## Methyl indole-3-acetate

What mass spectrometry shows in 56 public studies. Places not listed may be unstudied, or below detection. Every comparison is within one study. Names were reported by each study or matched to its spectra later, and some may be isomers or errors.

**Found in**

  blood plasma (Homo sapiens) [13 studies]
  blood serum (Homo sapiens) [12 studies]
  blood serum (Mus musculus) [8 studies]
  feces (Homo sapiens) [4 studies]
  urine (Homo sapiens) [4 studies]
  blood plasma (Mus musculus) [4 studies]
  blood serum (Canis lupus familiaris) [2 studies]
  cecal contents (Mus musculus) [2 studies]
  milk (Capra hircus) [1 study]
  pancreas (Homo sapiens) [1 study]
  pancreatic cyst fluid (Homo sapiens) [1 study]
  blood serum (Homo sapiens with Plasmodium falciparum) [1 study]
  fibroblasts (Homo sapiens) [1 study]
  hepatic portal vein serum (Macaca fascicularis) [1 study]
  skeletal muscle (Mus musculus) [1 study]
  soft tissue sarcoma (Mus musculus) [1 study]
  cecal contents (Mus musculus with Bacteroides thetaiotaomicron with Collinsella aerofaciens with Eubacterium rectale with Parabacteroides distasonis with Edwardsiella tarda) [1 study]
  cecal contents (Mus musculus with Bacteroides thetaiotaomicron with Collinsella aerofaciens with Eubacterium rectale with Parabacteroides distasonis with Edwardsiella tarda with Clostridium sporogenes) [1 study]
  cecal contents (Mus musculus with Bacteroides thetaiotaomicron) [1 study]
  cecal contents (Mus musculus with Clostridium sporogenes) [1 study]
  cecal contents (Mus musculus with Anaerostipes sp.) [1 study]
  cecal contents (Mus musculus with Citrobacter portucalensis) [1 study]
  feces (Mus musculus) [1 study]
  feces (Mus musculus with Bacteroides thetaiotaomicron with Collinsella aerofaciens with Eubacterium rectale with Parabacteroides distasonis with Edwardsiella tarda) [1 study]
  feces (Mus musculus with Bacteroides thetaiotaomicron with Collinsella aerofaciens with Eubacterium rectale with Parabacteroides distasonis with Edwardsiella tarda with Clostridium sporogenes) [1 study]
  feces (Mus musculus with Bacteroides thetaiotaomicron) [1 study]
  feces (Mus musculus with Clostridium sporogenes) [1 study]
  blood serum (Mus musculus with Bacteroides thetaiotaomicron with Collinsella aerofaciens with Eubacterium rectale with Parabacteroides distasonis with Edwardsiella tarda) [1 study]
  blood serum (Mus musculus with Bacteroides thetaiotaomicron with Collinsella aerofaciens with Eubacterium rectale with Parabacteroides distasonis with Edwardsiella tarda with Clostridium sporogenes) [1 study]
  blood serum (Mus musculus with Bacteroides thetaiotaomicron) [1 study]
  blood serum (Mus musculus with Clostridium sporogenes) [1 study]
  urine (Mus musculus) [1 study]
  urine (Mus musculus with Bacteroides thetaiotaomicron with Collinsella aerofaciens with Eubacterium rectale with Parabacteroides distasonis with Edwardsiella tarda) [1 study]
  urine (Mus musculus with Bacteroides thetaiotaomicron with Collinsella aerofaciens with Eubacterium rectale with Parabacteroides distasonis with Edwardsiella tarda with Clostridium sporogenes) [1 study]
  urine (Mus musculus with Bacteroides thetaiotaomicron) [1 study]
  urine (Mus musculus with Clostridium sporogenes) [1 study]
  blood serum (Mus musculus with Citrobacter portucalensis) [1 study]
  blood plasma (Mus musculus with Plasmodium chabaudi) [1 study]
  liver (Mus musculus) [1 study]
  blood plasma (Rattus norvegicus) [1 study]
  lung (Rattus norvegicus) [1 study]
  feces (microbial community with Homo sapiens) [1 study]
  sea ice (microbial community) [1 study]
  seawater (microbial community) [1 study]

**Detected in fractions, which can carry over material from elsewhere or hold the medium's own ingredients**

  cultured cells, ethyl acetate extract of culture broth (Escherichia coli) [1 study]

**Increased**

  plasma of fasted young adult female mice of the global GHR knockout line | GHR knockout vs wild type | 2x (n=8)
  plasma of fasted young adult female mice of the Snell line | Snell dwarf vs normal | 2.5x (n=8)
  plasma of fasted young adult male mice of the Snell line | Snell dwarf vs normal | 3.5x (n=6)
  EDTA blood plasma of 10-month-old male db/db mice vs EDTA blood plasma of 10-month-old male db/m mice | db/db diabetic vs db/m control, both at night (ZT17) | 3x (n=3)
  serum of adult people | Crohn disease vs ulcerative colitis | 2.2x (n=20)
  cecal content of cefoperazone-treated adult C57BL/6 mice | 24 h after C. difficile challenge vs before challenge | 6.8x (n=7)
  cecal content of cefoperazone-treated adult C57BL/6 mice | 30 h after C. difficile challenge vs before challenge | 3.2x (n=7)
  feces of adult male Swiss Webster mice | Clostridium sporogenes mono-colonization vs germ-free | 2.1x (n=4)
  feces of adult horses | antimicrobial-associated diarrhea vs no diarrhea, both on antibiotics | 3x (n=15)

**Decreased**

  plasma of female NZO/HILtJ mice | Plasmodium chabaudi infection vs uninfected | 2.4x (n=10)
  serum of C57BL/6J mice bearing orthotopic PDAC tumors | metronidazole vs untreated | 16x (n=5)
  serum of adult male C57BL/6J mice | offspring high-fat diet vs control diet, mothers on control diet | 3.5x (n=7)
  urine of adult male Swiss Webster mice | six-member bacterial community vs germ-free | 2x (n=3)